**Large ribosomal subunit protein uL30 (Rpl7) in Mus musculus (entries 1 to 206 of 619)**

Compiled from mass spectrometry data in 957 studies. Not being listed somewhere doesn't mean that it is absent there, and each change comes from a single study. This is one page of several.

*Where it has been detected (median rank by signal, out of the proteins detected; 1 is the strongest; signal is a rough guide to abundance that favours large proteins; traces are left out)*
- B16-F10 cells  no. 44 of 7400 (1 study)
- neuroblastoma tumor  no. 48 of 8200 (2 studies, 45 to 50)
- somites  no. 47 of 7500 (1 study)
- anterior presomitic mesoderm  no. 48 of 7500 (1 study)
- cancer-associated fibroblasts  no. 47 of 5500 (1 study)
- posterior presomitic mesoderm  no. 56 of 7400 (1 study)
- head  no. 52 of 5800 (1 study)
- reticulocytes  no. 31 of 2000 (1 study)
- gastruloids  no. 52 of 5000 (1 study)
- intestinal crypts  no. 46 of 3800 (2 studies, 22 to 69)
- cardiac outflow tract  no. 60 of 6200 (1 study)
- activated B cells  no. 67 of 7800 (2 studies, 50 to 84)
- CGR8 cells  no. 63 of 6000 (1 study)
- RAW264.7 cells (Mus musculus with Streptococcus suis)  no. 45 of 2800 (1 study)
- BV-2 cells  no. 68 of 6000 (5 studies, 53 to 130)
- KP-1 cells  no. 53 of 3600 (1 study)
- embryonic stem cells  no. 62 of 4900 (26 studies, middle half 42 to 82)
- LM3 cells  no. 67 of 5800 (1 study)
- lineage-negative bone marrow cells  no. 56 of 4000 (1 study)
- mIMCD-3 cells  no. 63 of 5100 (2 studies, 51 to 75)
- preCFU-E bone marrow progenitors  no. 59 of 4400 (1 study)
- small cell lung cancer cells  no. 68 of 5700 (1 study)
- retinal progenitor cells  no. 62 of 4700 (1 study)
- cytotoxic T cells  no. 73 of 6600 (5 studies, 55 to 90)
- BMA3.1A7 cells  no. 68 of 5500 (1 study)
- neural progenitor cells  no. 45 of 2400 (3 studies, 35 to 160)
- intestinal organoids  no. 66 of 4600 (3 studies, 64 to 190)
- T-cell blasts  no. 63 of 4100 (1 study)
- kidney medullary cells  no. 64 of 4200 (1 study)
- CLU177 cells  no. 64 of 4100 (1 study)
- Hoxb8 progenitor cells  no. 69 of 4800 (1 study)
- blood progenitor cells  no. 92 of 8300 (1 study)
- embryo head  no. 89 of 7400 (1 study)
- CD8+ T cells  no. 84 of 6500 (15 studies, middle half 66 to 130)
- hematopoietic progenitor cells  no. 86 of 6600 (1 study)
- J774A.1 cells  no. 62 of 3200 (2 studies, 45 to 78)
- immortalized macrophages  no. 64 of 3400 (2 studies, 39 to 89)
- IMG microglial cells  no. 98 of 7700 (2 studies, 75 to 120)
- Ba/F3 cells  no. 81 of 4900 (3 studies, 28 to 100)
- MIN6 cells  no. 90 of 5600 (2 studies, 78 to 100)
- fibroblasts  no. 96 of 6400 (2 studies, 94 to 97)
- J774A.1 cells (Mus musculus with Mycobacterium smegmatis)  no. 25 of 430 (1 study)
- EpH4 cells  no. 52 of 1800 (1 study)
- osteoclasts  no. 72 of 3400 (1 study)
- tenocytes  no. 97 of 6200 (1 study)
- thymus  no. 110 of 7800 (3 studies, 94 to 120)
- C2C12 cells  no. 98 of 6100 (2 studies, 63 to 130)
- natural killer cells  no. 84 of 4600 (2 studies, 40 to 130)
- blastocyst  no. 81 of 4200 (5 studies, 48 to 260)
- pancreatic epithelial cells  no. 93 of 5400 (1 study)
- RAW264.7 cells  no. 81 of 3800 (6 studies, 45 to 200)
- primary myoblasts  no. 98 of 5000 (2 studies, 80 to 120)
- pancreas  no. 72 of 2700 (5 studies, 32 to 240)
- MutuDC cells  no. 110 of 6400 (1 study)
- pluripotent stem cells  no. 120 of 7000 (1 study)
- immortalized bone marrow-derived macrophages  no. 93 of 4400 (5 studies, 31 to 120)
- leukemia stem cells  no. 110 of 6100 (2 studies, 97 to 120)
- lymph node T cells  no. 120 of 7000 (1 study)
- Y1 cells  no. 83 of 3400 (1 study)
- spinal cord macrophages  no. 130 of 8400 (1 study)
- Paneth cells (Mus musculus with Salmonella enterica)  no. 98 of 4600 (1 study)
- cortical projection neurons  no. 55 of 1400 (1 study)
- preMegE bone marrow progenitors  no. 98 of 4200 (1 study)
- MEF cells  no. 110 of 5100 (1 study)
- spinal cord neural stem cells  no. 110 of 5400 (1 study)
- peritoneal macrophages  no. 130 of 6800 (1 study)
- bone marrow monocytes  no. 99 of 4100 (1 study)
- Pfa1 cells  no. 99 of 4100 (1 study)
- mini-oocytes  no. 120 of 6000 (1 study)
- Paneth cells  no. 110 of 4600 (1 study)
- KPK cells  no. 97 of 3700 (1 study)
- colon epithelium (Mus musculus with Citrobacter rodentium)  no. 130 of 6300 (1 study)
- AML12 cells  no. 100 of 4100 (3 studies, 47 to 130)
- paw skin  no. 140 of 6900 (2 studies, 130 to 140)
- MPC3 cells  no. 83 of 2500 (1 study)
- pancreatic cancer organoids  no. 120 of 5100 (1 study)
- hippocampal neurons  no. 140 of 7300 (2 studies, 140 to 150)
- NIH-3T3 cells  no. 110 of 4100 (10 studies, middle half 74 to 170)
- Hoxb8-FL cells  no. 87 of 2600 (1 study)
- lung tumor-derived cells  no. 73 of 1800 (1 study)
- brainstem  no. 120 of 5000 (2 studies, 32 to 210)
- Th2 cells  no. 150 of 7200 (2 studies, 67 to 230)
- Hoxb8-derived macrophages  no. 130 of 5100 (2 studies, 120 to 140)
- mast cells  no. 150 of 6600 (1 study)
- spleen  no. 140 of 6100 (13 studies, middle half 110 to 180)
- spinal cord stem cell cultures  no. 130 of 4900 (1 study)
- embryonic fibroblasts  no. 130 of 4800 (26 studies, middle half 84 to 180)
- 3T3-L1 adipocytes  no. 100 of 3000 (1 study)
- colon (Mus musculus with Citrobacter rodentium)  no. 130 of 4700 (1 study)
- lung adenocarcinoma cells  no. 140 of 5500 (1 study)
- CT26 cells  no. 87 of 2100 (1 study)
- cardiac endothelial cells  no. 88 of 2100 (1 study)
- γδT17 cells  no. 150 of 6100 (1 study)
- tail tendon  no. 93 of 2300 (1 study)
- liver-recruited macrophages  no. 130 of 4600 (1 study)
- LLC cells  no. 140 of 5500 (1 study)
- Neuro-2a cells  no. 140 of 5200 (4 studies, 45 to 300)
- naive CD8+ T cells  no. 130 of 4700 (2 studies, 99 to 170)
- muscle satellite cells  no. 100 of 2700 (1 study)
- E0771 cells  no. 150 of 6000 (1 study)
- embryo  no. 150 of 5400 (2 studies, 32 to 260)
- bone marrow inflammatory monocytes  no. 160 of 6700 (1 study)
- spermatogonia  no. 150 of 5900 (2 studies, 140 to 170)
- kidney glomerulus  no. 190 of 8800 (1 study)
- forepaw  no. 120 of 3500 (1 study)
- mammary tumor cells  no. 110 of 2800 (2 studies, 73 to 150)
- Th17 cells  no. 140 of 4600 (2 studies, 57 to 230)
- peritoneal exudate cells  no. 150 of 4700 (1 study)
- hematopoietic stem cells  no. 84 of 1500 (3 studies, 76 to 450)
- splenic red pulp macrophages  no. 170 of 6400 (1 study)
- AML cells  no. 160 of 5600 (1 study)
- cecal submucosal edema  no. 99 of 2100 (1 study)
- pancreatic cancer cells  no. 190 of 7100 (1 study)
- pancreatic islets  no. 170 of 5500 (7 studies, 60 to 260)
- muscle stem cells  no. 170 of 5900 (2 studies, 63 to 280)
- blood basophils  no. 140 of 3700 (1 study)
- T cells  no. 160 of 5100 (4 studies, 120 to 300)
- Pfa1 embryonic fibroblasts  no. 100 of 1900 (1 study)
- bone marrow pro/pre-B cells  no. 150 of 4200 (1 study)
- glomerular endothelial cells  no. 150 of 4000 (1 study)
- submandibular gland  no. 140 of 3900 (1 study)
- fetal liver HSPCs  no. 140 of 3800 (1 study)
- lens  no. 130 of 3100 (2 studies, 120 to 150)
- colon crypt stem cells  no. 95 of 1600 (1 study)
- spleen B cells  no. 180 of 5900 (2 studies, 140 to 230)
- kidney abscess (Mus musculus with Staphylococcus aureus)  no. 110 of 2100 (1 study)
- macrophages  no. 180 of 5500 (2 studies, 150 to 210)
- dorsal root ganglion  no. 210 of 7900 (3 studies, 200 to 430)
- spermatocytes  no. 200 of 7000 (1 study)
- bEnd.3 cells  no. 180 of 5300 (2 studies, 130 to 230)
- iKras PDAC cells  no. 180 of 5100 (1 study)
- CD4+ T cells  no. 190 of 6100 (9 studies, middle half 130 to 220)
- inhibitory forebrain neurons  no. 150 of 3800 (1 study)
- bone marrow-derived dendritic cells  no. 140 of 2900 (2 studies, 110 to 160)
- cultured microglia  no. 210 of 7000 (1 study)
- neural stem cells  no. 150 of 3600 (4 studies, 21 to 430)
- bone marrow  no. 130 of 2600 (5 studies, 75 to 210)
- colon absorptive progenitor cells  no. 100 of 1600 (1 study)
- mesangial cells  no. 150 of 3500 (1 study)
- Hepa 1-6 cells  no. 200 of 6100 (2 studies, 150 to 260)
- distal colon  no. 200 of 6000 (1 study)
- bone marrow-derived dendritic cells (Mus musculus with Murine coronavirus)  no. 130 of 2600 (1 study)
- colon epithelial cells  no. 180 of 4700 (5 studies, 72 to 300)
- intestinal epithelial cells  no. 230 of 7300 (1 study)
- lymph node fibroblastic reticular cells  no. 140 of 2800 (1 study)
- prostate  no. 150 of 3100 (2 studies, 140 to 170)
- cortical thymic epithelial cells  no. 150 of 2900 (1 study)
- colon secretory progenitor cells  no. 95 of 1100 (1 study)
- small intestine  no. 220 of 6000 (2 studies, 180 to 260)
- proximal colon  no. 220 of 5900 (1 study)
- B16 cells  no. 220 of 5600 (1 study)
- forebrain excitatory neurons  no. 200 of 4700 (1 study)
- bone marrow-derived macrophages  no. 180 of 3600 (13 studies, middle half 150 to 310)
- hepatoma cells  no. 280 of 8600 (1 study)
- back skin  no. 180 of 3600 (1 study)
- stomach  no. 260 of 7700 (3 studies, 210 to 290)
- ileum (Mus musculus with Schistosoma mansoni)  no. 100 of 1100 (1 study)
- granulosa cells  no. 170 of 3200 (1 study)
- preosteoclasts  no. 230 of 5600 (1 study)
- lung tumor  no. 220 of 5000 (2 studies)
- C2C12 myoblasts  no. 130 of 1700 (1 study)
- cecum  no. 200 of 4200 (1 study)
- marginal zone B cells  no. 220 of 4900 (1 study)
- gastric epithelial cells  no. 210 of 4400 (1 study)
- GT1-7 cells  no. 190 of 3700 (1 study)
- induced regulatory T cells  no. 190 of 3800 (1 study)
- podocytes  no. 230 of 5500 (2 studies, 150 to 320)
- splenic marginal zone B cells  no. 220 of 4900 (1 study)
- Hoxb8-derived neutrophils  no. 200 of 3900 (1 study)
- LSK hematopoietic stem and progenitor cells  no. 120 of 1500 (1 study)
- calvarial osteoblasts  no. 220 of 4800 (1 study)
- pulmonary artery smooth muscle cells  no. 150 of 2200 (1 study)
- splenic CD4+ T cells  no. 130 of 1700 (1 study)
- peritoneal mast cells  no. 220 of 4700 (1 study)
- intestinal crypt (Paneth cell-enriched)  no. 100 of 1000 (1 study)
- glomeruli  no. 330 of 9700 (1 study)
- cortical neurons  no. 230 of 4900 (9 studies, middle half 210 to 350)
- embryonic cerebral cortex  no. 260 of 6200 (2 studies, 87 to 440)
- jejunum  no. 230 of 4500 (4 studies, 170 to 480)
- abscess interface (Mus musculus with Staphylococcus aureus)  no. 160 of 2200 (1 study)
- alveolar type 2 cells  no. 210 of 3700 (1 study)
- RIL-175 cells  no. 150 of 1900 (1 study)
- colon enterocytes  no. 140 of 1500 (1 study)
- NCU10K cells  no. 220 of 3600 (1 study)
- glomerulus  no. 240 of 4200 (5 studies, 91 to 290)
- reprogrammed hepatocytes  no. 230 of 3800 (1 study)
- microglia  no. 280 of 5600 (10 studies, middle half 200 to 530)
- primary neurons  no. 270 of 5000 (2 studies, 220 to 320)
- large intestine  no. 330 of 7300 (1 study)
- right atrium  no. 290 of 5500 (2 studies, 240 to 340)
- C2C12 myotubes  no. 240 of 3700 (4 studies, 100 to 380)
- 8-cell embryo  no. 250 of 3900 (2 studies, 180 to 310)
- midbrain  no. 280 of 5100 (1 study)
- cortical neurons (Mus musculus with West Nile virus)  no. 280 of 4800 (1 study)
- kidney cortex  no. 170 of 1800 (1 study)
- alveolar macrophages  no. 260 of 4000 (1 study)
- left atrium  no. 300 of 5300 (2 studies, 280 to 320)
- colon  no. 240 of 3300 (12 studies, middle half 160 to 300)
- skin  no. 220 of 2600 (4 studies, 120 to 340)
- naive CD4+ T cells  no. 250 of 3500 (4 studies, 110 to 570)
- ileum  no. 170 of 1600 (3 studies, 100 to 600)
- pericytes  no. 300 of 5000 (1 study)
- cultured hippocampal neurons  no. 280 of 4400 (1 study)
- sublingual gland  no. 270 of 3900 (1 study)
- hippocampal CA pyramidal cell layer  no. 260 of 3800 (1 study)
- cortical cultures (Mus musculus with Human alphaherpesvirus 1)  no. 280 of 4100 (1 study)